Mus musculus Ddx1 (ATP-dependent RNA helicase DDX1) [Q91VR5] (entries 1 to 234 of 469)

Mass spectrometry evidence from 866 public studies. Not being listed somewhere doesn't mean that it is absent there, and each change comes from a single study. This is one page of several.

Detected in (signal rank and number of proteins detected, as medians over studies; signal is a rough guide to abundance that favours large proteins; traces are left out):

  B16-F10 cells  no. 140 of 7400 (1 study)
  lung fibroblasts  no. 170 of 7100 (1 study)
  spinal cord neural stem cells  no. 150 of 5400 (1 study)
  spermatocytes  no. 180 of 7000 (1 study)
  spermatogonia  no. 180 of 5900 (2 studies)
  NSC-34 cells  no. 190 of 6300 (1 study)
  forebrain excitatory neurons  no. 160 of 4700 (1 study)
  spinal cord stem cell cultures  no. 190 of 4900 (1 study)
  embryo head  no. 240 of 7400 (1 study)
  E0771 cells  no. 220 of 6000 (1 study)
  neocortex  no. 220 of 5100 (1 study)
  N9 microglia  no. 240 of 6300 (1 study)
  glomeruli  no. 300 of 9700 (1 study)
  ML-1 cells  no. 260 of 7000 (1 study)
  podocytes  no. 230 of 5500 (2 studies, 220 to 240)
  B16 cells  no. 240 of 5600 (1 study)
  cortical neurons (Mus musculus with West Nile virus)  no. 220 of 4800 (1 study)
  colon epithelium (Mus musculus with Citrobacter rodentium)  no. 260 of 6300 (1 study)
  retinal progenitor cells  no. 230 of 4700 (1 study)
  lung adenocarcinoma cells  no. 250 of 5500 (1 study)
  inhibitory forebrain neurons  no. 220 of 3800 (1 study)
  blood progenitor cells  no. 320 of 8300 (1 study)
  lymph node T cells  no. 300 of 7000 (1 study)
  somites  no. 310 of 7500 (1 study)
  mini-oocytes  no. 290 of 6000 (1 study)
  neural retina  no. 300 of 6200 (2 studies, 230 to 370)
  anterior presomitic mesoderm  no. 330 of 7500 (1 study)
  MH22a cells  no. 300 of 6300 (1 study)
  reticulocytes  no. 180 of 2000 (1 study)
  fibroblasts  no. 320 of 6400 (2 studies, 230 to 400)
  activated splenocytes  no. 290 of 5000 (1 study)
  embryonic cerebral cortex  no. 320 of 6200 (2 studies, 250 to 390)
  LLC cells  no. 320 of 5500 (1 study)
  spleen B cells  no. 340 of 5900 (2 studies, 290 to 390)
  neural stem cells  no. 270 of 3600 (4 studies, 160 to 410)
  skin fibroblasts  no. 330 of 5400 (1 study)
  pluripotent stem cells  no. 380 of 7000 (1 study)
  gastruloids  no. 320 of 5000 (1 study)
  sublingual gland  no. 290 of 3900 (1 study)
  Th17 cells  no. 310 of 4600 (2 studies, 150 to 480)
  head  no. 350 of 5800 (1 study)
  activated B cells  no. 410 of 7800 (2 studies, 400 to 410)
  iKras PDAC cells  no. 330 of 5100 (1 study)
  posterior presomitic mesoderm  no. 410 of 7400 (1 study)
  CGR8 cells  no. 370 of 6000 (1 study)
  cortical astrocytes  no. 300 of 3900 (2 studies, 190 to 420)
  tenocytes  no. 390 of 6200 (1 study)
  Ba/F3 cells  no. 340 of 4900 (3 studies, 310 to 350)
  CLU177 cells  no. 320 of 4100 (1 study)
  cortical thymic epithelial cells  no. 270 of 2900 (1 study)
  round spermatids  no. 400 of 6100 (2 studies, 160 to 640)
  dentate gyrus granule cell layer  no. 310 of 3700 (1 study)
  reprogrammed hepatocytes  no. 320 of 3800 (1 study)
  preMegE bone marrow progenitors  no. 330 of 4200 (1 study)
  RAW264.7 cells (Mus musculus with Streptococcus suis)  no. 280 of 2800 (1 study)
  cytotoxic T cells  no. 430 of 6600 (5 studies, 360 to 570)
  preCFU-E bone marrow progenitors  no. 360 of 4400 (1 study)
  AML cells  no. 410 of 5600 (1 study)
  MII oocytes  no. 400 of 5200 (3 studies, 370 to 460)
  ovary  no. 460 of 6900 (2 studies, 330 to 600)
  liver sinusoidal endothelial cells  no. 450 of 6500 (1 study)
  neural progenitor cells  no. 270 of 2400 (3 studies, 130 to 620)
  embryo  no. 410 of 5400 (2 studies, 400 to 430)
  B cells  no. 440 of 6000 (3 studies, 330 to 1000)
  cone photoreceptors  no. 190 of 1100 (1 study)
  lung tumor  no. 410 of 5000 (2 studies, 250 to 570)
  bone marrow pro/pre-B cells  no. 380 of 4200 (1 study)
  testis  no. 420 of 5200 (9 studies, middle half 350 to 650)
  late 2-cell embryo  no. 420 of 5200 (2 studies, 400 to 440)
  LM3 cells  no. 440 of 5800 (1 study)
  kidney medullary cells  no. 380 of 4200 (1 study)
  lacrimal gland  no. 230 of 1500 (1 study)
  T-cell blasts  no. 380 of 4100 (1 study)
  forepaw  no. 350 of 3500 (1 study)
  TtT/GF cells  no. 260 of 2000 (1 study)
  alveolar type 2 cells  no. 370 of 3700 (1 study)
  cortical neurons  no. 420 of 4900 (9 studies, middle half 270 to 760)
  mesangial cells  no. 360 of 3500 (1 study)
  cortical projection neurons  no. 230 of 1400 (1 study)
  primary myoblasts  no. 440 of 5000 (2 studies, 400 to 480)
  MIN6 cells  no. 470 of 5600 (2 studies, 210 to 730)
  colon (Mus musculus with Citrobacter rodentium)  no. 430 of 4700 (1 study)
  submandibular gland  no. 400 of 3900 (1 study)
  pancreatic epithelial cells  no. 470 of 5400 (1 study)
  proximal colon  no. 490 of 5900 (1 study)
  Th2 cells  no. 540 of 7200 (2 studies, 360 to 720)
  suprachiasmatic nucleus  no. 250 of 1500 (1 study)
  C2C12 cells  no. 500 of 6100 (2 studies, 320 to 680)
  diaphragm  no. 510 of 6100 (1 study)
  KPK cells  no. 400 of 3700 (1 study)
  KP-1 cells  no. 400 of 3600 (1 study)
  kidney glomerulus  no. 630 of 8800 (1 study)
  pericytes  no. 480 of 5000 (1 study)
  distal colon  no. 520 of 6000 (1 study)
  spleen T cells  no. 390 of 3300 (1 study)
  full-grown oocytes  no. 380 of 3200 (2 studies, 350 to 420)
  lineage-negative bone marrow cells  no. 430 of 4000 (1 study)
  late 1-cell embryo  no. 490 of 5200 (2 studies, 490 to 500)
  cortico-hippocampal neurons  no. 420 of 3800 (1 study)
  bEnd.3 cells  no. 500 of 5300 (2 studies, 250 to 750)
  colon epithelial cells  no. 470 of 4700 (5 studies, 140 to 1100)
  muscle satellite cells  no. 360 of 2700 (1 study)
  peritoneal mast cells  no. 480 of 4700 (1 study)
  RAW264.7 cells  no. 490 of 4900 (5 studies, 180 to 790)
  CD4+ T cells  no. 540 of 6100 (9 studies, middle half 390 to 650)
  lens  no. 390 of 3100 (2 studies, 360 to 420)
  retina  no. 390 of 3000 (16 studies, middle half 220 to 570)
  prefrontal cortex  no. 530 of 5600 (4 studies, 350 to 760)
  MEF cells  no. 510 of 5100 (1 study)
  muscle  no. 420 of 3500 (2 studies, 370 to 470)
  embryonic stem cells  no. 500 of 4900 (26 studies, middle half 340 to 710)
  cortical cultures (Mus musculus with Human alphaherpesvirus 1)  no. 460 of 4100 (1 study)
  jejunum  no. 490 of 4500 (4 studies, 420 to 660)
  Hoxb8 progenitor cells  no. 520 of 4800 (1 study)
  mIMCD-3 cells  no. 540 of 5100 (2 studies, 260 to 810)
  CD8+ T cells  no. 610 of 6500 (15 studies, middle half 400 to 680)
  peritoneal exudate cells  no. 520 of 4700 (1 study)
  activated CD4+ T cells  no. 520 of 4600 (2 studies, 410 to 630)
  kidney tubules  no. 600 of 6100 (2 studies, 590 to 610)
  IMG microglial cells  no. 680 of 7700 (2 studies, 520 to 850)
  cultured hippocampal neurons  no. 520 of 4400 (1 study)
  germinal vesicle oocytes  no. 480 of 3800 (2 studies, 380 to 590)
  microglia  no. 590 of 5600 (10 studies, middle half 530 to 740)
  thymus  no. 700 of 7800 (3 studies, 410 to 700)
  pancreatic islets  no. 600 of 5700 (6 studies, 230 to 840)
  glomerular endothelial cells  no. 500 of 4000 (1 study)
  liver endothelial cells  no. 510 of 4100 (1 study)
  preosteoclasts  no. 590 of 5600 (1 study)
  embryonic fibroblasts  no. 560 of 4800 (26 studies, middle half 400 to 660)
  T cells  no. 570 of 5100 (4 studies, 280 to 780)
  small cell lung cancer cells  no. 610 of 5700 (1 study)
  cardiomyocytes  no. 510 of 3900 (2 studies, 490 to 530)
  NCU10K cells  no. 490 of 3600 (1 study)
  rod photoreceptors  no. 260 of 1100 (1 study)
  cardiac endothelial cells  no. 380 of 2100 (1 study)
  spleen  no. 670 of 6300 (12 studies, middle half 540 to 890)
  lymph node fibroblastic reticular cells  no. 440 of 2800 (1 study)
  cortical cultures  no. 550 of 4200 (1 study)
  cecum  no. 560 of 4200 (1 study)
  forebrain  no. 590 of 4700 (2 studies, 410 to 780)
  naive CD8+ T cells  no. 600 of 4700 (2 studies, 560 to 630)
  BV-2 cells  no. 680 of 6000 (5 studies, 390 to 1500)
  cerebral cortex  no. 590 of 4500 (15 studies, middle half 420 to 810)
  intestinal organoids  no. 590 of 4600 (3 studies, 500 to 1000)
  small intestine  no. 630 of 5200 (3 studies, 340 to 790)
  muscle stem cells  no. 680 of 5900 (2 studies, 670 to 680)
  LSK hematopoietic stem and progenitor cells  no. 340 of 1500 (1 study)
  NIH-3T3 cells  no. 580 of 4300 (9 studies, middle half 570 to 720)
  hippocampal CA pyramidal cell layer  no. 540 of 3800 (1 study)
  immortalized bone marrow-derived macrophages  no. 590 of 4400 (5 studies, 340 to 780)
  mast cells  no. 730 of 6600 (1 study)
  gastric epithelial cells  no. 600 of 4400 (1 study)
  MPC3 cells  no. 460 of 2500 (1 study)
  pancreas  no. 630 of 4800 (4 studies, 360 to 650)
  hippocampal slice culture  no. 380 of 1800 (1 study)
  nucleus pulposus  no. 590 of 4300 (1 study)
  pre-B cells  no. 500 of 3000 (2 studies, 310 to 680)
  visceral adipose tissue  no. 730 of 6300 (2 studies, 440 to 1000)
  blastocyst  no. 600 of 4300 (4 studies, 440 to 970)
  dorsal root ganglion  no. 820 of 7900 (3 studies, 360 to 840)
  cancer-associated fibroblasts  no. 690 of 5500 (1 study)
  type II pneumocytes  no. 380 of 1600 (1 study)
  Pfa1 cells  no. 600 of 4100 (1 study)
  thalamus  no. 680 of 5200 (2 studies, 430 to 930)
  thoracic aorta  no. 840 of 7900 (1 study)
  marginal zone B cells  no. 670 of 4900 (1 study)
  oocytes and preimplantation embryos  no. 490 of 2600 (1 study)
  splenic marginal zone B cells  no. 680 of 4900 (1 study)
  alveolar macrophages  no. 620 of 4000 (1 study)
  paw skin  no. 810 of 6900 (2 studies, 780 to 840)
  immortalized macrophages  no. 570 of 3400 (2 studies, 320 to 820)
  olfactory bulb  no. 590 of 3600 (3 studies, 340 to 910)
  left atrium  no. 710 of 5300 (2 studies, 520 to 900)
  Neuro-2a cells  no. 720 of 5200 (4 studies, 430 to 1000)
  MutuDC cells  no. 800 of 6400 (1 study)
  right atrium  no. 740 of 5500 (2 studies, 580 to 890)
  cortex  no. 580 of 3400 (4 studies, 380 to 3800)
  lung neutrophils  no. 640 of 4000 (2 studies, 570 to 710)
  hematopoietic stem cells  no. 400 of 1500 (3 studies, 260 to 610)
  subcutaneous adipose tissue  no. 800 of 6200 (2 studies, 580 to 1000)
  brain  no. 680 of 4400 (45 studies, middle half 480 to 860)
  oocytes  no. 460 of 2000 (8 studies, middle half 380 to 760)
  hippocampus  no. 660 of 4200 (43 studies, middle half 600 to 1100)
  naive CD4+ T cells  no. 600 of 3500 (4 studies, 310 to 810)
  astrocytes  no. 850 of 6800 (2 studies, 630 to 1100)
  back skin  no. 620 of 3600 (1 study)
  intestine  no. 810 of 6000 (4 studies, 250 to 1700)
  hippocampal neurons  no. 900 of 7300 (2 studies, 570 to 1200)
  dendritic cells  no. 250 of 560 (1 study)
  kidney  no. 750 of 5100 (27 studies, middle half 600 to 990)
  hepatoma cells  no. 980 of 8600 (1 study)
  colon  no. 610 of 3300 (12 studies, middle half 400 to 670)
  cardiac outflow tract  no. 840 of 6200 (1 study)
  neuroblastoma tumor  no. 970 of 8200 (2 studies, 790 to 1100)
  midbrain  no. 760 of 5100 (1 study)
  natural killer cells  no. 730 of 4600 (2 studies, 580 to 890)
  granulosa cells  no. 620 of 3200 (1 study)
  cultured microglia  no. 930 of 7000 (1 study)
  mammary tumor cells  no. 590 of 2800 (2 studies, 270 to 900)
  AML12 cells  no. 720 of 4100 (3 studies, 470 to 770)
  pancreatic cancer cells  no. 950 of 7100 (1 study)
  striatum  no. 790 of 4900 (10 studies, middle half 740 to 1100)
  lens fiber cells  no. 540 of 2300 (1 study)
  ileum  no. 710 of 3800 (2 studies, 560 to 860)
  8-cell embryo  no. 500 of 1900 (4 studies, 430 to 670)
  4-cell embryo  no. 480 of 1700 (4 studies, 410 to 590)
  morula  no. 570 of 2400 (4 studies, 490 to 650)
  BMA3.1A7 cells  no. 860 of 5500 (1 study)
  fetal liver HSPCs  no. 710 of 3800 (1 study)
  hematopoietic progenitor cells  no. 940 of 6600 (1 study)
  mixed forebrain culture  no. 670 of 3300 (1 study)
  Hoxb8-derived macrophages  no. 840 of 5100 (2 studies, 810 to 870)
  leukemia stem cells  no. 910 of 6100 (2 studies, 720 to 1100)
  induced regulatory T cells  no. 720 of 3800 (1 study)
  pulmonary artery smooth muscle cells  no. 560 of 2200 (1 study)
  primary neurons  no. 840 of 5000 (2 studies, 620 to 1100)
  activated T cells  no. 570 of 2300 (1 study)
  frontal cortex  no. 870 of 5400 (2 studies, 670 to 1100)
  glomerulus  no. 770 of 4200 (5 studies, 460 to 1100)
  1-cell embryo  no. 540 of 2000 (2 studies, 400 to 680)
  sciatic nerve  no. 890 of 5500 (6 studies, 340 to 1300)
  Paneth cells (Mus musculus with Salmonella enterica)  no. 820 of 4600 (1 study)
  ventral tegmental area  no. 690 of 3200 (1 study)
  large intestine  no. 1000 of 7300 (1 study)
  macrophages  no. 900 of 5500 (2 studies, 850 to 950)
  peritoneal macrophages  no. 1000 of 6800 (1 study)
  stomach  no. 1100 of 7700 (3 studies, 680 to 1300)
  Paneth cells  no. 830 of 4600 (1 study)
  heart left ventricle  no. 660 of 2900 (7 studies, 560 to 750)
  circle of Willis  no. 780 of 4000 (1 study)
  kidney (Mus musculus with Mouse kidney parvovirus)  no. 570 of 2100 (1 study)
  blood basophils  no. 760 of 3700 (1 study)
  lung  no. 890 of 5000 (21 studies, middle half 700 to 1200)
  tail tendon  no. 600 of 2300 (1 study)